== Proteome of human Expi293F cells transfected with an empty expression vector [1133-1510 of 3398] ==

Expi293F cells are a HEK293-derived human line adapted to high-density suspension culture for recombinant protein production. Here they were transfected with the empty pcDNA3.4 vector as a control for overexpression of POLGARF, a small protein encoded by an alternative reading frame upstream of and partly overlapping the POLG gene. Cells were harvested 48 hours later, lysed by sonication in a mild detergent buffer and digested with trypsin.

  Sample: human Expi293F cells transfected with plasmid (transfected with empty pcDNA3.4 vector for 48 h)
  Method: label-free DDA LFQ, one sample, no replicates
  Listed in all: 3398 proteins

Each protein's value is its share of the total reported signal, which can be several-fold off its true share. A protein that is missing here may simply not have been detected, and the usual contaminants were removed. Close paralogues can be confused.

  3-ketoacyl-CoA thiolase, mitochondrial (ACAA2); 0.015%
  Elongation factor 1-alpha 2 (EEF1A2); 0.015%
  Signal peptidase complex subunit 2 (SPCS2); 0.015%
  Protein scribble homolog (SCRIB); 0.015%
  Polymerase delta-interacting protein 3 (POLDIP3); 0.015%
  Fanconi anemia group I protein (FANCI); 0.015%
  Coronin-7 (CORO7); 0.015%
  Phosphopentomutase (PGM2); 0.015%
  NADH dehydrogenase [ubiquinone] 1 alpha subcomplex subunit 8 (NDUFA8); 0.015%
  Small ubiquitin-related modifier 2 (SUMO2); 0.015%
  Eukaryotic translation elongation factor 1 epsilon-1 (EEF1E1); 0.015%
  Procollagen galactosyltransferase 1 (COLGALT1); 0.015%
  Centrosomal protein of 170 kDa (CEP170); 0.015%
  Nuclear protein localization protein 4 homolog (NPLOC4); 0.015%
  Mitochondrial carrier homolog 2 (MTCH2); 0.015%
  Actin-like protein 6A (ACTL6A); 0.015%
  CCAAT/enhancer-binding protein zeta (CEBPZ); 0.015%
  Microtubule-associated protein RP/EB family member 2 (MAPRE2); 0.015%
  Vacuolar protein sorting-associated protein VTA1 homolog (VTA1); 0.015%
  Nck-associated protein 1 (NCKAP1); 0.015%
  Syntaxin-12 (STX12); 0.015%
  U2 small nuclear ribonucleoprotein B'' (SNRPB2); 0.015%
  Splicing factor 3A subunit 2 (SF3A2); 0.015%
  Serine/threonine-protein kinase 26 (STK26); 0.015%
  Glutamate-rich WD repeat-containing protein 1 (GRWD1); 0.015%
  Cyclin-dependent kinase 4 (CDK4); 0.015%
  Zyxin (ZYX); 0.015%
  Ubiquitin-conjugating enzyme E2 K (UBE2K); 0.014%
  Dihydrolipoyllysine-residue succinyltransferase component of 2-oxoglutarate dehydrogenase complex, mitochondrial (DLST); 0.014%
  Density-regulated protein (DENR); 0.014%
  Protein NipSnap homolog 1 (NIPSNAP1); 0.014%
  Sorting nexin-3 (SNX3); 0.014%
  28 kDa heat- and acid-stable phosphoprotein (PDAP1); 0.014%
  Luc7-like protein 3 (LUC7L3); 0.014%
  mRNA turnover protein 4 homolog (MRTO4); 0.014%
  Methyl-CpG-binding domain protein 3 (MBD3); 0.014%
  Zinc finger CCCH domain-containing protein 15 (ZC3H15); 0.014%
  Nucleolar complex protein 3 homolog (NOC3L); 0.014%
  G-patch domain and KOW motifs-containing protein (GPKOW); 0.014%
  Superkiller complex protein 8 (SKIC8); 0.014%
  CYFIP-related Rac1 interactor B (CYRIB); 0.014%
  CD2 antigen cytoplasmic tail-binding protein 2 (CD2BP2); 0.014%
  Ras-related protein Ral-A (RALA); 0.014%
  Nucleolar complex protein 2 homolog (NOC2L); 0.014%
  Cullin-2 (CUL2); 0.014%
  Nucleolysin TIAR (TIAL1); 0.014%
  cAMP-dependent protein kinase type II-alpha regulatory subunit (PRKAR2A); 0.014%
  Unconventional myosin-Id (MYO1D); 0.014%
  Cytochrome b5 (CYB5A); 0.014%
  Nuclear pore glycoprotein p62 (NUP62); 0.014%
  Lysosome-associated membrane glycoprotein 2 (LAMP2); 0.014%
  COP9 signalosome complex subunit 5 (COPS5); 0.014%
  Ribonucleoprotein PTB-binding 1 (RAVER1); 0.014%
  DNA topoisomerase 2-beta (TOP2B); 0.014%
  Nuclear pore complex protein Nup133 (NUP133); 0.014%
  Cation-independent mannose-6-phosphate receptor (IGF2R); 0.014%
  Calcium homeostasis endoplasmic reticulum protein (CHERP); 0.014%
  Serine/threonine-protein kinase OSR1 (OXSR1); 0.014%
  Ubiquitin carboxyl-terminal hydrolase isozyme L5 (UCHL5); 0.014%
  Nuclear pore complex protein Nup98-Nup96 (NUP98); 0.014%
  Alpha-endosulfine (ENSA); 0.014%
  Leucine-rich repeat-containing protein 40 (LRRC40); 0.014%
  Protein 4.1 (EPB41); 0.014%
  Complex I assembly factor ACAD9, mitochondrial (ACAD9); 0.014%
  Small ribosomal subunit protein mS25 (MRPS25); 0.014%
  Pyridoxine-5'-phosphate oxidase (PNPO); 0.014%
  Guanine nucleotide-binding protein G(I)/G(S)/G(T) subunit beta-1 (GNB1); 0.014%
  Large ribosomal subunit protein uL11m (MRPL11); 0.014%
  2-oxoglutarate dehydrogenase complex component E1 (OGDH); 0.014%
  Protein canopy homolog 2 (CNPY2); 0.014%
  Clathrin light chain A (CLTA); 0.014%
  SWI/SNF complex subunit SMARCC1 (SMARCC1); 0.014%
  Omega-amidase NIT2 (NIT2); 0.014%
  Probable ATP-dependent RNA helicase DDX23 (DDX23); 0.014%
  Proteasome subunit alpha type-3 (PSMA3); 0.014%
  Cytochrome c oxidase subunit NDUFA4 (NDUFA4); 0.014%
  Tubulin gamma-1 chain (TUBG1/TUBG2); 0.014%
  Small ribosomal subunit protein uS7m (MRPS7); 0.014%
  Echinoderm microtubule-associated protein-like 4 (EML4); 0.014%
  DBIRD complex subunit ZNF326 (ZNF326); 0.014%
  Alpha-galactosidase A (GLA); 0.014%
  Protein MIX23 (MIX23); 0.013%
  Cytoplasmic FMR1-interacting protein 1 (CYFIP1); 0.013%
  Ubiquitin-like modifier-activating enzyme 6 (UBA6); 0.013%
  RNA-binding protein RO60 (RO60); 0.013%
  Signal transducer and activator of transcription 1-alpha/beta (STAT1); 0.013%
  CDK5 regulatory subunit-associated protein 3 (CDK5RAP3); 0.013%
  YTH domain-containing family protein 2 (YTHDF2); 0.013%
  Cyclin-dependent kinase inhibitor 2A (CDKN2A); 0.013%
  Large ribosomal subunit protein mL38 (MRPL38); 0.013%
  Golgin subfamily A member 3 (GOLGA3); 0.013%
  Mitochondrial adenyl nucleotide antiporter SLC25A24 (SLC25A24); 0.013%
  Mannose-6-phosphate isomerase (MPI); 0.013%
  Isocitrate dehydrogenase [NAD] subunit beta, mitochondrial (IDH3B); 0.013%
  Actin-related protein 2/3 complex subunit 3 (ARPC3); 0.013%
  Integrator complex subunit 7 (INTS7); 0.013%
  Nucleolar protein 14 (NOP14); 0.013%
  Tubulin beta-4A chain (TUBB4A); 0.013%
  Secretory carrier-associated membrane protein 3 (SCAMP3); 0.013%
  NADH dehydrogenase [ubiquinone] flavoprotein 2, mitochondrial (NDUFV2); 0.013%
  Large ribosomal subunit protein mL46 (MRPL46); 0.013%
  Condensin complex subunit 2 (NCAPH); 0.013%
  AP-3 complex subunit delta-1 (AP3D1); 0.013%
  CCR4-NOT transcription complex subunit 1 (CNOT1); 0.013%
  Large ribosomal subunit protein eL20 (RPL18A); 0.013%
  Protein transport protein Sec61 subunit alpha isoform 1 (SEC61A1/SEC61A2); 0.013%
  Galectin-3-binding protein (LGALS3BP); 0.013%
  Vesicle-associated membrane protein-associated protein B/C (VAPB); 0.013%
  Xaa-Pro aminopeptidase 1 (XPNPEP1); 0.013%
  Guanine nucleotide-binding protein-like 1 (GNL1); 0.013%
  Small nuclear ribonucleoprotein-associated proteins B and B' (SNRPB/SNRPN); 0.013%
  Dipeptidyl peptidase 3 (DPP3); 0.013%
  Protein S100-A10 (S100A10); 0.013%
  Ras-related protein Rab-14 (RAB14); 0.013%
  Periodic tryptophan protein 2 homolog (PWP2); 0.013%
  Protein mago nashi homolog 2 (MAGOHB); 0.013%
  ATP-dependent Clp protease proteolytic subunit, mitochondrial (CLPP); 0.013%
  Cysteine--tRNA ligase, cytoplasmic (CARS1); 0.013%
  Succinate--CoA ligase [ADP/GDP-forming] subunit alpha, mitochondrial (SUCLG1); 0.013%
  Cullin-4B (CUL4B); 0.013%
  Chromobox protein homolog 5 (CBX5); 0.013%
  Large proline-rich protein BAG6 (BAG6); 0.013%
  Glycerol-3-phosphate dehydrogenase, mitochondrial (GPD2); 0.013%
  (E3-independent) E2 ubiquitin-conjugating enzyme (UBE2O); 0.013%
  Prostaglandin reductase 1 (PTGR1); 0.013%
  NADH dehydrogenase [ubiquinone] flavoprotein 1, mitochondrial (NDUFV1); 0.013%
  WD repeat and HMG-box DNA-binding protein 1 (WDHD1); 0.012%
  RNA-binding protein 10 (RBM10); 0.012%
  Exosome complex component RRP41 (EXOSC4); 0.012%
  C-terminal-binding protein 1 (CTBP1); 0.012%
  Prefoldin subunit 1 (PFDN1); 0.012%
  Cofilin-2 (CFL2); 0.012%
  Uroporphyrinogen decarboxylase (UROD); 0.012%
  BOS complex subunit NCLN (NCLN); 0.012%
  5'-nucleotidase domain-containing protein 2 (NT5DC2); 0.012%
  COP9 signalosome complex subunit 8 (COPS8); 0.012%
  Jupiter microtubule associated homolog 2 (JPT2); 0.012%
  Core histone macro-H2A.2 (MACROH2A2); 0.012%
  Centromere/kinetochore protein zw10 homolog (ZW10); 0.012%
  Outer mitochondrial transmembrane helix translocase (ATAD1); 0.012%
  Protein phosphatase methylesterase 1 (PPME1); 0.012%
  Double-strand-break repair protein rad21 homolog (RAD21); 0.012%
  Glutathione reductase, mitochondrial (GSR); 0.012%
  Beta-hexosaminidase subunit alpha (HEXA); 0.012%
  LRP chaperone MESD (MESD); 0.012%
  Dual specificity mitogen-activated protein kinase kinase 2 (MAP2K2); 0.012%
  Glia maturation factor beta (GMFB); 0.012%
  Transcription factor BTF3 homolog 4 (BTF3L4); 0.012%
  Proteasome subunit alpha type-4 (PSMA4); 0.012%
  Translation initiation factor eIF2B subunit alpha (EIF2B1); 0.012%
  Sterol-4-alpha-carboxylate 3-dehydrogenase, decarboxylating (NSDHL); 0.012%
  Ras-related protein Rab-6A (RAB6A); 0.012%
  Inosine triphosphate pyrophosphatase (ITPA); 0.012%
  Ceramide synthase 2 (CERS2); 0.012%
  Glycine cleavage system H protein, mitochondrial (GCSH); 0.012%
  Ribosome biogenesis protein BMS1 homolog (BMS1); 0.012%
  Serpin B6 (SERPINB6); 0.012%
  Nardilysin (NRDC); 0.012%
  DDRGK domain-containing protein 1 (DDRGK1); 0.012%
  COP9 signalosome complex subunit 1 (GPS1); 0.012%
  U5 small nuclear ribonucleoprotein 40 kDa protein (SNRNP40); 0.012%
  Mitogen-activated protein kinase 1 (MAPK1); 0.012%
  Actin-related protein 2/3 complex subunit 2 (ARPC2); 0.012%
  Elongator complex protein 1 (ELP1); 0.012%
  ADP-sugar pyrophosphatase (NUDT5); 0.012%
  Tubulin-specific chaperone D (TBCD); 0.012%
  Elongin-C (ELOC); 0.012%
  Glycerol-3-phosphate phosphatase (PGP); 0.012%
  Nuclear pore complex protein Nup50 (NUP50); 0.012%
  Translational activator of cytochrome c oxidase 1 (TACO1); 0.012%
  UTP--glucose-1-phosphate uridylyltransferase (UGP2); 0.012%
  Large ribosomal subunit protein mL39 (MRPL39); 0.012%
  GTPase-activating protein and VPS9 domain-containing protein 1 (GAPVD1); 0.012%
  Signal recognition particle receptor subunit beta (SRPRB); 0.012%
  Nucleoporin Nup43 (NUP43); 0.012%
  UDP-N-acetylglucosamine--peptide N-acetylglucosaminyltransferase 110 kDa subunit (OGT); 0.012%
  Small ribosomal subunit protein mS34 (MRPS34); 0.012%
  NEDD8-activating enzyme E1 regulatory subunit (NAE1); 0.012%
  L-aminoadipate-semialdehyde dehydrogenase-phosphopantetheinyl transferase (AASDHPPT); 0.012%
  U3 small nucleolar RNA-associated protein 18 homolog (UTP18); 0.012%
  Endophilin-B1 (SH3GLB1); 0.012%
  Nuclear pore complex protein Nup214 (NUP214); 0.012%
  Cytochrome b-c1 complex subunit 7 (UQCRB); 0.012%
  Haloacid dehalogenase-like hydrolase domain-containing 5 (HDHD5); 0.012%
  Low molecular weight phosphotyrosine protein phosphatase (ACP1); 0.012%
  Cold-inducible RNA-binding protein (CIRBP); 0.012%
  Epoxide hydrolase 1 (EPHX1); 0.012%
  Sulfotransferase 1A4 (SULT1A4/SULT1A3); 0.012%
  E3 ubiquitin-protein ligase BRE1B (RNF40); 0.012%
  Asparagine--tRNA ligase, cytoplasmic (NARS1); 0.012%
  Nucleolar GTP-binding protein 2 (GNL2); 0.012%
  Rootletin (CROCC); 0.012%
  Acylamino-acid-releasing enzyme (APEH); 0.012%
  Leucine zipper transcription factor-like protein 1 (LZTFL1); 0.012%
  NEDD8-activating enzyme E1 catalytic subunit (UBA3); 0.012%
  Platelet-activating factor acetylhydrolase IB subunit beta (PAFAH1B1); 0.012%
  Rab GDP dissociation inhibitor alpha (GDI1); 0.012%
  Procollagen-lysine,2-oxoglutarate 5-dioxygenase 1 (PLOD1); 0.012%
  Septin-7 (SEPTIN7); 0.012%
  Ribosomal protein S6 kinase alpha-1 (RPS6KA1); 0.012%
  E3 ubiquitin-protein ligase CHIP (STUB1); 0.012%
  ATP synthase F(0) complex subunit g, mitochondrial (ATP5MG); 0.011%
  Tubulin beta-6 chain (TUBB6); 0.011%
  Peptidyl-prolyl cis-trans isomerase-like 4 (PPIL4); 0.011%
  Alpha-soluble NSF attachment protein (NAPA); 0.011%
  Quinone oxidoreductase (CRYZ); 0.011%
  Dynein light chain roadblock-type 1 (DYNLRB1); 0.011%
  EH domain-containing protein 1 (EHD1); 0.011%
  Voltage-gated monoatomic cation channel TMEM109 (TMEM109); 0.011%
  Programmed cell death protein 6 (PDCD6); 0.011%
  Trafficking protein particle complex subunit 3 (TRAPPC3); 0.011%
  Interferon-induced, double-stranded RNA-activated protein kinase (EIF2AK2); 0.011%
  Pre-mRNA-splicing factor ATP-dependent RNA helicase DHX16 (DHX16); 0.011%
  Translocon-associated protein subunit delta (SSR4); 0.011%
  Hydroxysteroid dehydrogenase-like protein 2 (HSDL2); 0.011%
  BH3-interacting domain death agonist (BID); 0.011%
  Dynein light chain 1, cytoplasmic (DYNLL1); 0.011%
  U3 small nucleolar RNA-associated protein 14 homolog A (UTP14A); 0.011%
  Large ribosomal subunit protein uL15m (MRPL15); 0.011%
  NADH dehydrogenase [ubiquinone] 1 alpha subcomplex subunit 13 (NDUFA13); 0.011%
  Myotrophin (MTPN); 0.011%
  Cysteine and histidine-rich domain-containing protein 1 (CHORDC1); 0.011%
  Peroxisomal membrane protein PEX14 (PEX14); 0.011%
  Zinc finger protein 512 (ZNF512); 0.011%
  Non-histone chromosomal protein HMG-17 (HMGN2); 0.011%
  U6 snRNA-associated Sm-like protein LSm6 (LSM6); 0.011%
  Extended synaptotagmin-2 (ESYT2); 0.011%
  Thymidylate kinase (DTYMK); 0.011%
  Ribonuclease inhibitor (RNH1); 0.011%
  N(G),N(G)-dimethylarginine dimethylaminohydrolase 1 (DDAH1); 0.011%
  Torsin-1A-interacting protein 1 (TOR1AIP1); 0.011%
  Multifunctional methyltransferase subunit TRM112-like protein (TRMT112); 0.011%
  Pachytene checkpoint protein 2 homolog (TRIP13); 0.011%
  FAS-associated factor 1 (FAF1); 0.011%
  Lysosome-associated membrane glycoprotein 1 (LAMP1); 0.011%
  Aldehyde dehydrogenase X, mitochondrial (ALDH1B1); 0.011%
  Cytosolic non-specific dipeptidase (CNDP2); 0.011%
  N-alpha-acetyltransferase 50 (NAA50); 0.011%
  Non-selective voltage-gated ion channel VDAC3 (VDAC3); 0.011%
  Proteasome subunit beta type-6 (PSMB6); 0.011%
  Squalene synthase (FDFT1); 0.011%
  ADP-ribosylation factor-like protein 8B (ARL8B); 0.011%
  Nucleoplasmin-3 (NPM3); 0.011%
  Peptidyl-prolyl cis-trans isomerase FKBP8 (FKBP8); 0.011%
  Damage-control phosphatase ARMT1 (ARMT1); 0.011%
  Signal peptidase complex subunit 1 (SPCS1); 0.011%
  Regulation of nuclear pre-mRNA domain-containing protein 1B (RPRD1B); 0.011%
  Methionine adenosyltransferase 2 subunit beta (MAT2B); 0.011%
  Deoxynucleotidyltransferase terminal-interacting protein 2 (DNTTIP2); 0.011%
  Cleavage and polyadenylation specificity factor subunit 3 (CPSF3); 0.011%
  Enhancer of mRNA-decapping protein 3 (EDC3); 0.011%
  Ubiquilin-4 (UBQLN4); 0.011%
  Replication factor C subunit 2 (RFC2); 0.011%
  WD repeat-containing protein 3 (WDR3); 0.011%
  Adipose-secreted signaling protein (ADISSP); 0.011%
  AP-1 complex subunit gamma-1 (AP1G1); 0.011%
  WD repeat-containing protein 36 (WDR36); 0.011%
  Protein SCO1 homolog, mitochondrial (SCO1); 0.011%
  DNA (cytosine-5)-methyltransferase 1 (DNMT1); 0.011%
  DNA-directed RNA polymerase II subunit RPB2 (POLR2B); 0.011%
  Large ribosomal subunit protein bL9m (MRPL9); 0.011%
  Dynein axonemal assembly factor 5 (DNAAF5); 0.011%
  Glycogen phosphorylase, brain form (PYGB); 0.011%
  Large ribosomal subunit protein mL37 (MRPL37); 0.011%
  Exportin-T (XPOT); 0.011%
  Gem-associated protein 5 (GEMIN5); 0.011%
  Tyrosine-protein kinase CSK (CSK); 0.01%
  Acyl-CoA-binding protein (DBI); 0.01%
  ATP-binding cassette sub-family D member 3 (ABCD3); 0.01%
  Peptidyl-prolyl cis-trans isomerase FKBP2 (FKBP2); 0.01%
  ATP-dependent RNA helicase DDX50 (DDX50); 0.01%
  Bromodomain-containing protein 4 (BRD4); 0.01%
  Tumor protein D53 (TPD52L1); 0.01%
  Replication factor C subunit 5 (RFC5); 0.01%
  Golgi reassembly-stacking protein 2 (GORASP2); 0.01%
  E3 ubiquitin-protein ligase HECTD1 (HECTD1); 0.01%
  Hydroxyacylglutathione hydrolase, mitochondrial (HAGH); 0.01%
  Vacuolar protein sorting-associated protein 29 (VPS29); 0.01%
  Fumarylacetoacetase (FAH); 0.01%
  ATPase WRNIP1 (WRNIP1); 0.01%
  ADP-ribosylation factor 4 (ARF4); 0.01%
  Cysteine and glycine-rich protein 2 (CSRP2); 0.01%
  Dihydropteridine reductase (QDPR); 0.01%
  Ras-related protein Rab-21 (RAB21); 0.01%
  N-acetylglucosamine-6-sulfatase (GNS); 0.01%
  Eukaryotic initiation factor 4A-II (EIF4A2); 0.01%
  Elongation factor Ts, mitochondrial (TSFM); 0.01%
  Myosin phosphatase Rho-interacting protein (MPRIP); 0.01%
  Protein transport protein Sec23B (SEC23B); 0.01%
  Chromobox protein homolog 1 (CBX1); 0.01%
  Sorting and assembly machinery component 50 homolog (SAMM50); 0.01%
  Calcium-regulated heat-stable protein 1 (CARHSP1); 0.01%
  Glycogen debranching enzyme (AGL); 0.01%
  EF-hand domain-containing protein D2 (EFHD2); 0.01%
  Galactokinase (GALK1); 0.01%
  Insulin-degrading enzyme (IDE); 0.01%
  Translation initiation factor eIF2B subunit beta (EIF2B2); 0.01%
  Small acidic protein (SMAP); 0.01%
  Coatomer subunit zeta-1 (COPZ1); 0.01%
  c-Myc-binding protein (MYCBP); 0.01%
  Gamma-enolase (ENO2); 0.0099%
  Leucine-rich repeat flightless-interacting protein 1 (LRRFIP1); 0.0099%
  Arf-GAP domain and FG repeat-containing protein 1 (AGFG1); 0.0099%
  Parafibromin (CDC73); 0.0099%
  Serine/threonine-protein kinase N2 (PKN2); 0.0099%
  Ubiquitin-like-conjugating enzyme ATG3 (ATG3); 0.0099%
  Alpha-adducin (ADD1); 0.0099%
  Sorting nexin-12 (SNX12); 0.0099%
  Protein FAM98B (FAM98B); 0.0098%
  Enoyl-CoA delta isomerase 2 (ECI2); 0.0098%
  Protein LYRIC (MTDH); 0.0098%
  RNA helicase aquarius (AQR); 0.0098%
  Guanine nucleotide-binding protein G(i) subunit alpha-3 (GNAI3); 0.0098%
  Zinc finger CCCH domain-containing protein 11A (ZC3H11A); 0.0098%
  NAD-dependent malic enzyme, mitochondrial (ME2); 0.0098%
  Replication factor C subunit 1 (RFC1); 0.0098%
  Isochorismatase domain-containing protein 1 (ISOC1); 0.0098%
  Ragulator complex protein LAMTOR1 (LAMTOR1); 0.0097%
  Insulin-like growth factor 2 mRNA-binding protein 2 (IGF2BP2); 0.0097%
  Twinfilin-1 (TWF1); 0.0097%
  Tumor protein D52 (TPD52); 0.0097%
  GTP-binding protein 1 (GTPBP1); 0.0097%
  Cleavage stimulation factor subunit 3 (CSTF3); 0.0097%
  Dolichyl-diphosphooligosaccharide--protein glycosyltransferase subunit STT3A (STT3A); 0.0097%
  Plasma membrane calcium-transporting ATPase 4 (ATP2B4); 0.0097%
  Coactosin-like protein (COTL1); 0.0097%
  FAS-associated factor 2 (FAF2); 0.0096%
  3-hydroxyisobutyrate dehydrogenase, mitochondrial (HIBADH); 0.0096%
  Protein LTV1 homolog (LTV1); 0.0096%
  HEAT repeat-containing protein 1 (HEATR1); 0.0096%
  ADP-ribosylation factor 5 (ARF5); 0.0096%
  Cullin-3 (CUL3); 0.0096%
  Exosome complex component RRP42 (EXOSC7); 0.0096%
  Charged multivesicular body protein 2a (CHMP2A); 0.0096%
  Nuclear pore complex protein Nup107 (NUP107); 0.0095%
  CWF19-like protein 1 (CWF19L1); 0.0095%
  Synaptosomal-associated protein 29 (SNAP29); 0.0095%
  Mitochondrial dicarboxylate carrier (SLC25A10); 0.0095%
  LIM domain and actin-binding protein 1 (LIMA1); 0.0095%
  ATP synthase F(1) complex subunit gamma, mitochondrial (ATP5F1C); 0.0095%
  Zinc finger CCCH domain-containing protein 14 (ZC3H14); 0.0095%
  Splicing factor 3B subunit 5 (SF3B5); 0.0094%
  Dihydropyrimidinase-related protein 3 (DPYSL3); 0.0094%
  Zinc finger protein 638 (ZNF638); 0.0094%
  Importin subunit alpha-4 (KPNA3); 0.0094%
  MICOS complex subunit MIC25 (CHCHD6); 0.0094%
  U3 small nucleolar ribonucleoprotein protein MPP10 (MPHOSPH10); 0.0094%
  Secernin-1 (SCRN1); 0.0094%
  Integrin beta-1 (ITGB1); 0.0093%
  WW domain-binding protein 11 (WBP11); 0.0093%
  Gephyrin (GPHN); 0.0093%
  Creatine kinase U-type, mitochondrial (CKMT1A); 0.0093%
  ATP synthase F(0) complex subunit e, mitochondrial (ATP5ME); 0.0093%
  UDP-glucose 6-dehydrogenase (UGDH); 0.0093%
  Na(+)/H(+) exchange regulatory cofactor NHE-RF1 (NHERF1); 0.0093%
  Oxaloacetate tautomerase FAHD2A, mitochondrial (FAHD2A/FAHD2B); 0.0093%
  KH domain-containing, RNA-binding, signal transduction-associated protein 3 (KHDRBS3); 0.0093%
  Transmembrane emp24 domain-containing protein 4 (TMED4); 0.0093%
  Glutaminase kidney isoform, mitochondrial (GLS); 0.0093%
  Utrophin (UTRN); 0.0093%
  5'-deoxynucleotidase HDDC2 (HDDC2); 0.0093%
  Sorting nexin-6 (SNX6); 0.0093%
  AH receptor-interacting protein (AIP); 0.0093%
  Alpha-synuclein (SNCA); 0.0092%
  Histone H1.0 (H1-0); 0.0092%
  Rab GTPase-binding effector protein 1 (RABEP1); 0.0092%
  Zinc finger protein ZPR1 (ZPR1); 0.0092%
  Spectrin beta chain, non-erythrocytic 2 (SPTBN2); 0.0092%
  Biliverdin reductase A (BLVRA); 0.0092%
  DNA polymerase delta catalytic subunit (POLD1); 0.0092%
  Histone-arginine methyltransferase CARM1 (CARM1); 0.0092%
  Constitutive coactivator of PPAR-gamma-like protein 1 (FAM120A); 0.0092%
  Large ribosomal subunit protein bL19m (MRPL19); 0.0092%
  Eukaryotic translation initiation factor 4 gamma 3 (EIF4G3); 0.0092%
  Tyrosine-protein phosphatase non-receptor type 11 (PTPN11); 0.0092%
  Oxysterol-binding protein 1 (OSBP); 0.0091%
  Mitogen-activated protein kinase kinase kinase kinase 4 (MAP4K4); 0.0091%
  Ribonucleoside-diphosphate reductase subunit M2 (RRM2); 0.0091%